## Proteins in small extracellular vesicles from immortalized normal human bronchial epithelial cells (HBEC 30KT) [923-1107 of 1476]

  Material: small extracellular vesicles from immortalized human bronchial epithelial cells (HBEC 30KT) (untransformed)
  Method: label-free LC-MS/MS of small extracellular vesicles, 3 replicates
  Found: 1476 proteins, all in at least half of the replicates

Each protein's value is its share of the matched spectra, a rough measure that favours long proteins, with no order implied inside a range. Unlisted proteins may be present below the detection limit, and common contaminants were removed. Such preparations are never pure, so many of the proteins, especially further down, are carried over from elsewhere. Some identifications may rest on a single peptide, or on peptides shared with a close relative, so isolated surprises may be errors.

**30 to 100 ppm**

| Gene | Name | Known location |
| --- | --- | --- |
| A1BG | Alpha-1B-glycoprotein | secreted |
| ABCE1 | ATP-binding cassette sub-family E member 1 | cytoplasm and mitochondrion |
| ACACA | Acetyl-CoA carboxylase 1 | cytoplasm and cytosol |
| ACAN | Aggrecan core protein | secreted and extracellular space |
| ACOT7 | Cytosolic acyl coenzyme A thioester hydrolase | cytoplasm and cytosol |
| ADAM17 | Disintegrin and metalloproteinase domain-containing protein 17 | cell membrane |
| ADAMTS7 | A disintegrin and metalloproteinase with thrombospondin motifs 7 | secreted and extracellular space |
| ADGRG6 | Adhesion G-protein coupled receptor G6 | cell membrane |
| ADK | Adenosine kinase | nucleus and cytoplasm |
| ADSL | Adenylosuccinate lyase |  |
| ADSS2 | Adenylosuccinate synthetase isozyme 2 | cytoplasm and mitochondrion |
| AGTRAP | Type-1 angiotensin II receptor-associated protein | endoplasmic reticulum and Golgi |
| AHCYL1 | S-adenosylhomocysteine hydrolase-like protein 1 | endoplasmic reticulum and cytoplasm |
| AKR1A1 | Aldo-keto reductase family 1 member A1 | cytoplasm and cytosol |
| ALDH2 | Aldehyde dehydrogenase, mitochondrial | mitochondrion |
| AP1M1 | AP-1 complex subunit mu-1 | Golgi and cytoplasmic vesicle |
| ARPC1A | Actin-related protein 2/3 complex subunit 1A | cytoplasm and cytoskeleton |
| ASS1 | Argininosuccinate synthase | cytoplasm and cytosol |
| ATP6AP1 | V-type proton ATPase subunit S1 | endoplasmic reticulum and cytoplasmic vesicle |
| BAG3 | BAG family molecular chaperone regulator 3 | nucleus and cytoplasm |
| BGN | Biglycan | secreted and extracellular space |
| BZW1 | eIF5-mimic protein 2 |  |
| C2 | Complement C2 | secreted and cell surface |
| CAMK2D | Calcium/calmodulin-dependent protein kinase type II subunit delta | cell membrane and sarcolemma |
| CAPZA2 | F-actin-capping protein subunit alpha-2 |  |
| CCAR1 | Cell division cycle and apoptosis regulator protein 1 | cytoplasm and perinuclear region |
| CCDC88A | Girdin | cell membrane and cytoplasm |
| CCN2 | CCN family member 2 | secreted and extracellular space |
| CHMP1A | Charged multivesicular body protein 1a | cytoplasm and endosome membrane |
| CPNE3 | Copine-3 | nucleus and cytoplasm |
| CRYAB | Alpha-crystallin B chain | cytoplasm and nucleus |
| CTTN | Src substrate cortactin | cytoplasm and cytoskeleton |
| CUL1 | Cullin-1 |  |
| CYRIB | CYFIP-related Rac1 interactor B | membrane and mitochondrion |
| DCTN3 | Dynactin subunit 3 | cytoplasm and cytoskeleton |
| DDX17 | Probable ATP-dependent RNA helicase DDX17 | nucleus and nucleolus |
| DDX3X | ATP-dependent RNA helicase DDX3X | cell membrane and nucleus |
| DDX6 | Probable ATP-dependent RNA helicase DDX6 | cytoplasm and p-body |
| DHX15 | ATP-dependent RNA helicase DHX15 | nucleus and nucleolus |
| DMBT1 | Scavenger receptor cysteine-rich domain-containing protein DMBT1 | secreted |
| DNAJC5 | DnaJ homolog subfamily C member 5 | cytoplasm and cytosol |
| DSTN | Destrin |  |
| DYNLL1 | Dynein light chain 1, cytoplasmic | cytoplasm and cytoskeleton |
| ECH1 | Delta(3,5)-Delta(2,4)-dienoyl-CoA isomerase, mitochondrial | mitochondrion and peroxisome |
| EEF1B2 | Elongation factor 1-beta |  |
| EIF4A3 | Eukaryotic initiation factor 4A-III | nucleus and cytoplasm |
| EIF4G2 | Eukaryotic translation initiation factor 4 gamma 2 |  |
| ELOB | Elongin-B | nucleus |
| ELOC | Elongin-C | nucleus |
| EML2 | Echinoderm microtubule-associated protein-like 2 | cytoplasm and cytoskeleton |
| ENDOD1 | Endonuclease domain-containing 1 protein | secreted |
| EPB41L2 | Band 4.1-like protein 2 | cytoplasm and cytoskeleton |
| EPS15 | Epidermal growth factor receptor substrate 15 | cytoplasm and cell membrane |
| FBXO2 | F-box only protein 2 | cytoplasm and microsome membrane |
| FH | Fumarate hydratase, mitochondrial | mitochondrion and cytoplasm |
| GAPVD1 | GTPase-activating protein and VPS9 domain-containing protein 1 | membrane and endosome |
| GBA1 | Lysosomal acid glucosylceramidase | lysosome |
| GDF15 | Growth/differentiation factor 15 | secreted |
| GLUD1 | Glutamate dehydrogenase 1, mitochondrial | mitochondrion and endoplasmic reticulum |
| GMPS | GMP synthase [glutamine-hydrolyzing] | cytoplasm and cytosol |
| GNAI1 | Guanine nucleotide-binding protein G(i) subunit alpha-1 | nucleus and cytoplasm |
| GOLGA3 | Golgin subfamily A member 3 | cytoplasm and Golgi |
| GOLGA4 | Golgin subfamily A member 4 | cytoplasm and Golgi |
| GORASP2 | Golgi reassembly-stacking protein 2 | Golgi and endoplasmic reticulum |
| GPHN | Gephyrin | postsynaptic cell membrane and cell membrane |
| GSR | Glutathione reductase, mitochondrial | mitochondrion and cytoplasm |
| H2AZ1 | Histone H2A.Z | nucleus and chromosome |
| HMGCS1 | Hydroxymethylglutaryl-CoA synthase, cytoplasmic | cytoplasm |
| HNRNPA3 | Heterogeneous nuclear ribonucleoprotein A3 | nucleus |
| HNRNPR | Heterogeneous nuclear ribonucleoprotein R | nucleus and microsome |
| HNRNPU | Heterogeneous nuclear ribonucleoprotein U | nucleus and chromosome |
| HNRNPUL1 | Heterogeneous nuclear ribonucleoprotein U-like protein 1 | nucleus |
| HNRNPUL2 | Heterogeneous nuclear ribonucleoprotein U-like protein 2 | nucleus |
| HPRT1 | Hypoxanthine-guanine phosphoribosyltransferase | cytoplasm |
| HS6ST2 | Heparan-sulfate 6-O-sulfotransferase 2 | membrane |
| IGSF1 | Immunoglobulin superfamily member 1 | membrane and secreted |
| ILF2 | Interleukin enhancer-binding factor 2 | nucleus and nucleolus |
| KIRREL1 | Kin of IRRE-like protein 1 | cell membrane |
| KRT8 | Keratin, type II cytoskeletal 8 | cytoplasm and nucleus |
| LAP3 | Cytosol aminopeptidase | cytoplasm |
| LASP1 | LIM and SH3 domain protein 1 | cytoplasm and cell cortex |
| LIMA1 | LIM domain and actin-binding protein 1 | cytoplasm and cell junction |
| LIPG | Endothelial lipase | secreted |
| LRBA | Lipopolysaccharide-responsive and beige-like anchor protein | cell membrane and endoplasmic reticulum |
| M6PR | Cation-dependent mannose-6-phosphate receptor | lysosome |
| MAPRE1 | Microtubule-associated protein RP/EB family member 1 | cytoplasm and cytoskeleton |
| MARK2 | Non-specific serine/threonine protein kinase |  |
| MARS1 | Methionine--tRNA ligase, cytoplasmic | cytoplasm and cytosol |
| MAT2A | S-adenosylmethionine synthase isoform type-2 |  |
| MCTS1 | Malignant T-cell-amplified sequence 1 | cytoplasm |
| MEAK7 | MTOR-associated protein MEAK7 | membrane and cytoplasm |
| MGAT5 | Alpha-1,6-mannosylglycoprotein 6-beta-N-acetylglucosaminyltransferase A | Golgi and secreted |
| MINK1 | Misshapen-like kinase 1 | cytoplasm and postsynaptic density |
| MMP9 | Matrix metalloproteinase-9 | secreted and extracellular space |
| MRC2 | C-type mannose receptor 2 | membrane |
| MTHFD1 | C-1-tetrahydrofolate synthase, cytoplasmic | cytoplasm |
| MUC1 | Mucin-1 | apical cell membrane and secreted |
| MYH14 | Myosin-14 |  |
| NECTIN2 | Nectin-2 | cell membrane |
| NIT2 | Omega-amidase NIT2 | cytoplasm |
| NOTCH1 | Neurogenic locus notch homolog protein 1 | cell membrane and late endosome membrane |
| NOTCH2 | Neurogenic locus notch homolog protein 2 | cell membrane and nucleus |
| NSUN2 | RNA cytosine C(5)-methyltransferase NSUN2 | nucleus and nucleolus |
| NT5C2 | Cytosolic purine 5'-nucleotidase | cytoplasm and cytosol |
| OSBP | Oxysterol-binding protein 1 | cytoplasm and cytosol |
| P3H1 | Prolyl 3-hydroxylase 1 | endoplasmic reticulum and secreted |
| PACSIN3 | Protein kinase C and casein kinase substrate in neurons protein 3 | cytoplasm and cell membrane |
| PAFAH1B2 | Platelet-activating factor acetylhydrolase IB subunit alpha2 | cytoplasm |
| PALLD | Palladin | cytoplasm and cytoskeleton |
| PFN2 | Profilin |  |
| PGM2 | Phosphopentomutase | cytoplasm and cytosol |
| PKP1 | Plakophilin-1 | cell junction and desmosome |
| PLCB3 | 1-phosphatidylinositol 4,5-bisphosphate phosphodiesterase beta-3 | cytoplasm and membrane |
| PLEKHB2 | Pleckstrin homology domain-containing family B member 2 | recycling endosome membrane |
| PLXNB1 | Plexin-B1 | cell membrane and secreted |
| PPA2 | Inorganic pyrophosphatase 2, mitochondrial | mitochondrion |
| PPP1R7 | Protein phosphatase 1 regulatory subunit 7 | nucleus |
| PPP4R1 | Serine/threonine-protein phosphatase 4 regulatory subunit 1 |  |
| PRKDC | DNA-dependent protein kinase catalytic subunit | nucleus and nucleolus |
| PRPS2 | Ribose-phosphate pyrophosphokinase 2 |  |
| PSMD4 | 26S proteasome non-ATPase regulatory subunit 4 |  |
| PSME3 | Proteasome activator complex subunit 3 | nucleus and cytoplasm |
| PURB | Transcriptional regulator protein Pur-beta | nucleus |
| QARS1 | Glutamine--tRNA ligase | cytoplasm and cytosol |
| QDPR | Dihydropteridine reductase |  |
| QSOX2 | Sulfhydryl oxidase 2 | membrane and secreted |
| RAB22A | Ras-related protein Rab-22A | endosome membrane and cell membrane |
| RAB2A | Ras-related protein Rab-2A | endoplasmic reticulum and melanosome |
| RABGGTA | Geranylgeranyl transferase type-2 subunit alpha |  |
| RAD50 | DNA repair protein RAD50 | nucleus and chromosome |
| REEP5 | Receptor expression-enhancing protein 5 | endoplasmic reticulum and sarcoplasmic reticulum membrane |
| RPL14 | Large ribosomal subunit protein eL14 | cytoplasm |
| RPL18 | Large ribosomal subunit protein eL18 | cytoplasm and cytosol |
| RPL18A | Large ribosomal subunit protein eL20 | cytoplasm |
| RPL22 | Large ribosomal subunit protein eL22 | cytoplasm |
| RPL27A | Large ribosomal subunit protein uL15 | cytoplasm |
| RPL30 | Large ribosomal subunit protein eL30 | cytoplasm |
| RPL7 | Large ribosomal subunit protein uL30 | cytoplasm |
| RPS12 | Small ribosomal subunit protein eS12 | cytoplasm and nucleus |
| RPS14 | Small ribosomal subunit protein uS11 | cytoplasm and nucleus |
| RPS6 | Small ribosomal subunit protein eS6 | cytoplasm and nucleus |
| RPS7 | Small ribosomal subunit protein eS7 | cytoplasm and cytoskeleton |
| S100A10 | Protein S100-A10 |  |
| SCAMP1 | Secretory carrier-associated membrane protein 1 | Golgi and recycling endosome membrane |
| SEC16A | Protein transport protein Sec16A | endoplasmic reticulum and Golgi |
| SEPTIN11 | Septin-11 | cytoplasm and cytoskeleton |
| SERPINB8 | Serpin B8 | cytoplasm |
| SF3A1 | Splicing factor 3A subunit 1 | nucleus |
| SFRP1 | Secreted frizzled-related protein 1 | secreted |
| SHMT2 | Serine hydroxymethyltransferase, mitochondrial | mitochondrion and cytoplasm |
| SIL1 | Nucleotide exchange factor SIL1 | endoplasmic reticulum |
| SKIC2 | Superkiller complex protein 2 | nucleus and cytoplasm |
| SLC20A2 | Sodium-dependent phosphate transporter 2 | cell membrane and apical cell membrane |
| SLC29A1 | Equilibrative nucleoside transporter 1 | basolateral cell membrane and apical cell membrane |
| SLC39A14 | Metal cation symporter ZIP14 | cell membrane and apical cell membrane |
| SLC6A8 | Sodium- and chloride-dependent creatine transporter 1 | cell membrane and apical cell membrane |
| SMOC1 | SPARC-related modular calcium-binding protein 1 | secreted and extracellular space |
| SNX18 | Sorting nexin-18 | endomembrane system and endosome membrane |
| SPAG9 | C-Jun-amino-terminal kinase-interacting protein 4 |  |
| SRM | Spermidine synthase |  |
| SRSF3 | Serine/arginine-rich splicing factor 3 | nucleus and cytoplasm |
| SRSF6 | Serine/arginine-rich splicing factor 6 | nucleus |
| STAMBP | STAM-binding protein | nucleus and membrane |
| SUB1 | Activated RNA polymerase II transcriptional coactivator p15 | nucleus |
| SYPL1 | Synaptophysin-like protein 1 | cytoplasmic vesicle membrane and melanosome |
| TAGLN | Transgelin | cytoplasm |
| TFPI2 | Tissue factor pathway inhibitor 2 | secreted |
| TGOLN2 | Trans-Golgi network integral membrane protein 2 | cell membrane and Golgi |
| TIGAR | Fructose-2,6-bisphosphatase TIGAR | cytoplasm and nucleus |
| TMEM154 | Transmembrane protein 154 | membrane |
| TNFRSF10B | Tumor necrosis factor receptor superfamily member 10B | membrane |
| TPP2 | Tripeptidyl-peptidase 2 | cytoplasm and nucleus |
| TRIM29 | Tripartite motif-containing protein 29 | cytoplasm and lysosome |
| TRIP10 | Cdc42-interacting protein 4 | cytoplasm and cytoskeleton |
| TSKU | Tsukushi | secreted |
| TSPAN9 | Tetraspanin-9 | membrane |
| U2AF2 | Splicing factor U2AF 65 kDa subunit | nucleus |
| UBE2V1 | Ubiquitin-conjugating enzyme E2 variant 1 | nucleus |
| ULBP2 | UL16-binding protein 2 | cell membrane and endoplasmic reticulum |
| VAMP3 | Vesicle-associated membrane protein 3 | early endosome membrane and recycling endosome membrane |
| VAMP8 | Vesicle-associated membrane protein 8 | lysosome and early endosome membrane |
| VPS25 | Vacuolar protein-sorting-associated protein 25 | cytoplasm and endosome membrane |
| VPS37C | Vacuolar protein sorting-associated protein 37C | late endosome membrane |
| WASF2 | Actin-binding protein WASF2 | cytoplasm and cytoskeleton |
| ZDHHC5 | Palmitoyltransferase ZDHHC5 | cell membrane and synapse |